== TG 53:5 ==

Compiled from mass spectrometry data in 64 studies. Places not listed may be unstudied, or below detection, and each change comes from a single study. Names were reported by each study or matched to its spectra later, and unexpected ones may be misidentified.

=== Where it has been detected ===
- blood plasma (Homo sapiens): 12 studies
- blood serum (Homo sapiens): 6 studies
- liver (Mus musculus): 6 studies
- blood plasma (Mus musculus): 3 studies
- sciatic nerve (Mus musculus): 3 studies
- Huh-7 Lok cells (Homo sapiens): 2 studies
- subcutaneous adipose tissue (Homo sapiens): 2 studies
- liver (Homo sapiens): 2 studies
- skeletal muscle (Mus musculus): 2 studies
- lung airways (Mus musculus): 2 studies
- blood plasma (Rattus norvegicus): 2 studies
- eggs (Aedes albopictus): 1 study
- bulb (Allium sativum): 1 study
- seed (Arabidopsis thaliana): 1 study
- ileum (Canis lupus familiaris): 1 study
- fruit (Fragaria x ananassa): 1 study
- adipocytes (Homo sapiens): 1 study
- Huh7 cells (Homo sapiens): 1 study
- GSC 8-11 cells (Homo sapiens): 1 study
- pancreatic cyst fluid (Homo sapiens): 1 study
- skeletal muscle (Homo sapiens): 1 study
- muscle (Homo sapiens): 1 study
- K562 cells (Homo sapiens): 1 study
- breast milk (Homo sapiens): 1 study
- visceral adipose tissue (Homo sapiens): 1 study
- prostate (Homo sapiens): 1 study
- stool (Homo sapiens): 1 study
- aortic valve (Homo sapiens): 1 study
- Hep3B cells (Homo sapiens): 1 study
- distal small intestine (Mus musculus): 1 study
- dorsal root ganglion (Mus musculus): 1 study
- macrophages (Mus musculus): 1 study
- epididymal adipose tissue (Mus musculus): 1 study
- cecum (Mus musculus): 1 study
- cecum (Mus musculus with Bacteroides thetaiotaomicron): 1 study
- kidney (Mus musculus): 1 study
- heart (Mus musculus): 1 study
- MC38 tumor (Mus musculus): 1 study
- visceral adipose tissue (Mus musculus): 1 study
- feces (Mus musculus): 1 study
- supraspinatus muscle (Rattus norvegicus): 1 study
- distal colon (Rattus norvegicus): 1 study
- colon (Rattus norvegicus): 1 study
- intestinal neoplasm (Rattus norvegicus): 1 study
- liver (Rattus norvegicus): 1 study
- fruit (Solanum lycopersicum): 1 study

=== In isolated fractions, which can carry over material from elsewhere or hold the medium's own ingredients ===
- blood plasma, lipoprotein fractions (Mus musculus): 1 study

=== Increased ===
- tricuspid aortic valve tissue from female patients with fibro-calcific aortic valve disease | calcific vs mildly diseased section | 1.7× (n=6)
- blood plasma of mice | db/db diabetic vs db/m control | 1.9× (n=5)
- blood plasma of rats fed a high-fat diet | after meal vs before meal, high-fat diet | 1.7× (n=10)
- distal colon of rats | fish oil vs no fish oil, without tumor | 2.7× (n=3)
- distal colon of rats | fish oil vs no fish oil, with tumor | 3× (n=3)
- dorsal root ganglia of male C57BL/6 mice | high-fat diet vs control diet, at 16 weeks | 3.4× (n=10)
- dorsal root ganglia of male C57BL/6 mice | high-fat diet vs control diet, at 24 weeks | 4× (n=10)
- liver of female humanized PPARa mice | PFOA vs vehicle | 1.9× (n=6)
- liver of male humanized PPARa mice | PFOA vs vehicle | 3.2× (n=5)
- subcutaneous white adipose tissue pools from humans | obese vs lean, subcutaneous depot | 2.1× (n=3)

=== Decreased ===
- plasma of female mice with experimental autoimmune encephalomyelitis | lauric acid-rich diet vs normal chow, both with vehicle | 5.6× (n=9)
- blood plasma of rats fed a high-fat diet vs blood plasma of rats fed a low-fat control diet | high-fat diet vs low-fat control diet, before meal | 1.6× (n=10)
- dorsal root ganglia of male C57BL/6 mice | diet reversal to 10% fat vs continued high-fat diet, at 24 weeks | 3× (n=10)
- dorsal root ganglia of male C57BL/6 mice | diet reversal to 10% fat vs continued high-fat diet, both with streptozotocin, at 24 weeks | 4.1× (n=10)
- liver of adult male C57BL/6 mice | macrophage Hif1a knockout vs wild type, maternal high-fat diet and control diet for offspring | 16× (n=5)
- microdissected lung airways of adult male BALB/c mice | house dust mite sensitization vs saline, filtered air | 2.1× (n=8)
- visceral adipose tissue of C57BL/6 mice bearing MC38 tumors | high fat diet vs control diet | 1.6× (n=5)